# Bos taurus DENND10 DENN domain containing 10 [E1BF38]

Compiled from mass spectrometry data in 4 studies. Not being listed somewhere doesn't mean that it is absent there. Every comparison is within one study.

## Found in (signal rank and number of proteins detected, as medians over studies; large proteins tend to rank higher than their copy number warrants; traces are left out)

- 4-6 cell embryo | #880 of 1600 (1 study)
- embryo | #960 of 1700 (1 study)
- kidney | #1800 of 5200 (1 study)
- 8-12 cell embryo | #1100 of 1600 (1 study)
- arcuate nucleus | #2800 of 4300 (1 study)